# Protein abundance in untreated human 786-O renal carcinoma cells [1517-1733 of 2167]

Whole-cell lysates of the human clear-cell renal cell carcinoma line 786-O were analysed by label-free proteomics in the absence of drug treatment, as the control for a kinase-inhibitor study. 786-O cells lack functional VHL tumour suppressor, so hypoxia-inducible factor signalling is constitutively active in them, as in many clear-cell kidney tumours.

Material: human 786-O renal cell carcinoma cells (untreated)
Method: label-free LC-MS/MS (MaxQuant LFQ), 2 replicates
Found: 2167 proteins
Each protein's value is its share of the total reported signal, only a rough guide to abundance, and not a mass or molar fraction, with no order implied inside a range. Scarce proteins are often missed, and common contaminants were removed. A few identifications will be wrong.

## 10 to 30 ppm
Angio-associated migratory cell protein (AAMP); ATP-binding cassette sub-family D member 3 (ABCD3); Palmitoyl-protein thioesterase ABHD10, mitochondrial (ABHD10); 3-ketoacyl-CoA thiolase, mitochondrial (ACAA2); Acetyl-CoA carboxylase 1 (ACACA/ACACB); Complex I assembly factor ACAD9, mitochondrial (ACAD9); Adipose-secreted signaling protein (ADISSP); Arf-GAP domain and FG repeat-containing protein 1 (AGFG1); AP-1 complex subunit gamma-1 (AP1G1); AP-2 complex subunit mu (AP2M1); Apolipoprotein E (APOE); Apolipoprotein L2 (APOL2); Brefeldin A-inhibited guanine nucleotide-exchange protein 1 (ARFGEF1); Actin-related protein 2/3 complex subunit 1A (ARPC1A); Argininosuccinate lyase (ASL); Copper transport protein ATOX1 (ATOX1).
Sodium/potassium-transporting ATPase subunit beta-3 (ATP1B3); V-type proton ATPase subunit E 1 (ATP6V1E1); V-type proton ATPase subunit G 1 (ATP6V1G1/ATP6V1G2); Tyrosine-protein kinase receptor UFO (AXL); Large proline-rich protein BAG6 (BAG6); BAR/IMD domain-containing adapter protein 2 (BAIAP2); BRCA2 and CDKN1A-interacting protein (BCCIP); 3'(2'),5'-bisphosphate nucleotidase 1 (BPNT1); Golgi-resident adenosine 3',5'-bisphosphate 3'-phosphatase (BPNT2); Protein BRICK1 (BRK1); Bone marrow stromal antigen 2 (BST2); UPF0696 protein C11orf68 (C11orf68); Caveolae-associated protein 3 (CAVIN3); CD276 antigen (CD276); Cell division cycle 5-like protein (CDC5L); Centrin-2 (CETN2/CETN1).
Complement factor I (CFI); Protein CIP2A (CIP2A); Clathrin light chain B (CLTB); CCHC-type zinc finger nucleic acid binding protein (CNBP); CCR4-NOT transcription complex subunit 1 (CNOT1); Bifunctional coenzyme A synthase (COASY); Collagen alpha-1(XVIII) chain (COL18A1); Cleavage and polyadenylation specificity factor subunit 7 (CPSF7); Casein kinase I isoform alpha (CSNK1A1/CSNK1A1L); C-terminal-binding protein 1 (CTBP1); Beta-catenin-like protein 1 (CTNNBL1); Dipeptidyl peptidase 1 (CTSC); Spliceosome-associated protein CWC15 homolog (CWC15); Dolichyl-diphosphooligosaccharide--protein glycosyltransferase subunit DAD1 (DAD1); m7GpppX diphosphatase (DCPS); Probable ATP-dependent RNA helicase DDX23 (DDX23).
ATP-dependent RNA helicase DDX54 (DDX54); Derlin-1 (DERL1); DNA fragmentation factor subunit alpha (DFFA); ATP-dependent DNA/RNA helicase DHX36 (DHX36/DHX57); DnaJ homolog subfamily C member 3 (DNAJC3); Deoxyhypusine hydroxylase (DOHH); Dipeptidyl peptidase 2 (DPP7); Protein Dr1 (DR1); Cytoplasmic dynein 1 light intermediate chain 1 (DYNC1LI1); Cytoplasmic dynein 1 light intermediate chain 2 (DYNC1LI2); Dynein light chain Tctex-type 1 (DYNLT1); Endothelin-converting enzyme 1 (ECE1); Translation initiation factor eIF2B subunit gamma (EIF2B3); Eukaryotic initiation factor 4A-II (EIF4A2); ER membrane protein complex subunit 2 (EMC2); Ribosomal RNA small subunit methyltransferase NEP1 (EMG1).
Exosome complex component MTR3 (EXOSC6); Protein FAM98B (FAM98B); Fibroblast growth factor 2 (FGF2); Pre-mRNA 3'-end-processing factor FIP1 (FIP1L1); Peptidyl-prolyl cis-trans isomerase FKBP14 (FKBP14); FK506-binding protein 15 (FKBP15); Flotillin-2 (FLOT2); Fragile X messenger ribonucleoprotein 1 (FMR1); Fibronectin type III domain-containing protein 3B (FNDC3B); N-acetylgalactosaminyltransferase 7 (GALNT7); Lysosomal acid glucosylceramidase (GBA1); Glucosamine 6-phosphate N-acetyltransferase (GNPNAT1); G-rich sequence factor 1 (GRSF1); Histone deacetylase 1 (HDAC1); Heat shock 70 kDa protein 4L (HSPA4L); Insulin-like growth factor-binding protein 3 (IGFBP3).
Protein Red (IK); Inhibitor of nuclear factor kappa-B kinase-interacting protein (IKBIP); 2-hydroxyacyl-CoA lyase 2 (ILVBL); Insulin receptor substrate 2 (IRS2); Integrin beta-3 (ITGB3); Integrin beta-5 (ITGB5); Inosine triphosphate pyrophosphatase (ITPA); BTB/POZ domain-containing protein KCTD5 (KCTD5); Kinesin-like protein KIF2C (KIF2C/KIF2B); Serine beta-lactamase-like protein LACTB, mitochondrial (LACTB); Ragulator complex protein LAMTOR1 (LAMTOR1); La-related protein 1 (LARP1/LARP1B); Protein lin-7 homolog C (LIN7C/LIN7A); Lipase maturation factor 2 (LMF2); U6 snRNA-associated Sm-like protein LSm3 (LSM3); U6 snRNA-associated Sm-like protein LSm4 (LSM4).
Luc7-like protein 3 (LUC7L3); Lumican (LUM); Acyl-protein thioesterase 2 (LYPLA2); Cation-dependent mannose-6-phosphate receptor (M6PR); MAP7 domain-containing protein 3 (MAP7D3); Methionine adenosyltransferase 2 subunit beta (MAT2B); Microsomal glutathione S-transferase 1 (MGST1); Glutathione S-transferase 3, mitochondrial (MGST3); Protein MIX23 (MIX23); MMS19 nucleotide excision repair protein homolog (MMS19); 55 kDa erythrocyte membrane protein (MPP1); Large ribosomal subunit protein uL13m (MRPL13); Large ribosomal subunit protein uL3m (MRPL3); Large ribosomal subunit protein mL50 (MRPL50); ATP synthase F(0) complex subunit 8 (MT-ATP8); Exosome RNA helicase MTR4 (MTREX).
Metaxin-1 (MTX1); MYG1 exonuclease (MYG1); Condensin complex subunit 2 (NCAPH); Nuclear cap-binding protein subunit 2 (NCBP2); NADH dehydrogenase [ubiquinone] 1 beta subcomplex subunit 4 (NDUFB4); NADH dehydrogenase [ubiquinone] iron-sulfur protein 3, mitochondrial (NDUFS3); NADH dehydrogenase [ubiquinone] flavoprotein 1, mitochondrial (NDUFV1); Serine/threonine-protein kinase Nek6 (NEK6); Nuclear factor NF-kappa-B p105 subunit (NFKB1); 60S ribosome subunit biogenesis protein NIP7 homolog (NIP7); Nuclear receptor-binding protein (NRBP1); Neuropilin-1 (NRP1); Cytosolic purine 5'-nucleotidase (NT5C2); Cancer-related nucleoside-triphosphatase (NTPCR); Nucleobindin-2 (NUCB2); Nucleoporin Nup43 (NUP43).
Nuclear pore glycoprotein p62 (NUP62); 2-oxoglutarate dehydrogenase complex component E1 (OGDH/OGDHL); Partitioning defective 3 homolog (PARD3); Pericentriolar material 1 protein (PCM1); Programmed cell death protein 10 (PDCD10); Phosphoribosylformylglycinamidine synthase (PFAS); PHD finger protein 6 (PHF6); Pleiotropic regulator 1 (PLRG1); Pyridoxine-5'-phosphate oxidase (PNPO); DNA-directed RNA polymerase II subunit RPB1 (POLR2A); DNA-directed RNA polymerase II subunit RPB3 (POLR2C); Peptidyl-prolyl cis-trans isomerase-like 1 (PPIL1); Serine/threonine-protein phosphatase PP1-gamma catalytic subunit (PPP1CC); Protein phosphatase 1 regulatory subunit 7 (PPP1R7); Serine/threonine-protein phosphatase 6 regulatory subunit 3 (PPP6R3); 5'-AMP-activated protein kinase catalytic subunit alpha-1 (PRKAA1/PRKAA2).
Phosphatidylserine synthase 1 (PTDSS1); Peptidyl-tRNA hydrolase 2, mitochondrial (PTRH2); Pumilio homolog 3 (PUM3); Periodic tryptophan protein 1 homolog (PWP1); Ras-related protein Rab-13 (RAB13); Ras-related protein Rab-35 (RAB35); Rab-like protein 6 (RABL6); Ras-related C3 botulinum toxin substrate 2 (RAC2); DNA repair protein RAD50 (RAD50); Ras-related protein Ral-B (RALB); E3 ubiquitin-protein ligase RBX1 (RBX1); Replication factor C subunit 4 (RFC4); Regulator of microtubule dynamics protein 1 (RMDN1); Regulation of nuclear pre-mRNA domain-containing protein 1B (RPRD1B); Ribosome biogenesis regulatory protein homolog (RRS1); Protein S100-A16 (S100A16).
Sorting and assembly machinery component 50 homolog (SAMM50); Scavenger receptor class B member 1 (SCARB1); Sec1 family domain-containing protein 1 (SCFD1); Protein scribble homolog (SCRIB/LRRC1); Syndecan-4 (SDC4); Stromal cell-derived factor 2 (SDF2); Signal peptidase complex catalytic subunit SEC11A (SEC11A/SEC11B); Protein transport protein Sec23B (SEC23B); Protein transport protein Sec24A (SEC24A); Translocation protein SEC62 (SEC62); Sideroflexin-3 (SFXN3); SH3 domain-binding protein 4 (SH3BP4); Serine hydroxymethyltransferase, cytosolic (SHMT1); Mitochondrial dicarboxylate carrier (SLC25A10); Metal cation symporter ZIP14 (SLC39A14); Anion exchange protein 2 (SLC4A2).
SWI/SNF-related matrix-associated actin-dependent regulator of chromatin subfamily E member 1 (SMARCE1); Synaptosomal-associated protein 29 (SNAP29); Sterol O-acyltransferase 1 (SOAT1); Signal peptidase complex subunit 2 (SPCS2); Serine palmitoyltransferase 1 (SPTLC1); Proto-oncogene tyrosine-protein kinase Src (SRC/HCK/FYN); Signal recognition particle receptor subunit beta (SRPRB); Succinate--CoA ligase [ADP-forming] subunit beta, mitochondrial (SUCLA2); Succinate--CoA ligase [ADP/GDP-forming] subunit alpha, mitochondrial (SUCLG1); Transcription elongation factor SPT6 (SUPT6H); Synapse-associated protein 1 (SYAP1); Transducin beta-like protein 2 (TBL2); Transducin beta-like protein 3 (TBL3); TIP41-like protein (TIPRL); Calcium load-activated calcium channel (TMCO1); Transportin-3 (TNPO3).
Tripeptidyl-peptidase 1 (TPP1); Triple functional domain protein (TRIO/KALRN); Cdc42-interacting protein 4 (TRIP10); tRNA methyltransferase 10 homolog C (TRMT10C); Translin-associated protein X (TSNAX); Pre-rRNA-processing protein TSR1 homolog (TSR1); Tetratricopeptide repeat protein 4 (TTC4); Tubulin--tyrosine ligase-like protein 12 (TTLL12); Ubiquitin-like modifier-activating enzyme 5 (UBA5); (E3-independent) E2 ubiquitin-conjugating enzyme (UBE2O); Ubiquitin-like protein 5 (UBL5); Uridine-cytidine kinase 2 (UCK2/UCK1); Protein unc-45 homolog A (UNC45A); Cytochrome b-c1 complex subunit Rieske, mitochondrial (UQCRFS1/UQCRFS1P1); Cytochrome b-c1 complex subunit 8 (UQCRQ); Ubiquitin carboxyl-terminal hydrolase 10 (USP10).
Ubiquitin carboxyl-terminal hydrolase 9X (USP9X/USP9Y); Vesicle-associated membrane protein 7 (VAMP7); Non-selective voltage-gated ion channel VDAC3 (VDAC3); WW domain-binding protein 11 (WBP11); WD repeat-containing protein 3 (WDR3); Transcriptional coactivator YAP1 (YAP1); YLP motif-containing protein 1 (YLPM1); Zinc finger CCCH domain-containing protein 14 (ZC3H14); Cytoplasmic 60S subunit biogenesis factor ZNF622 (ZNF622).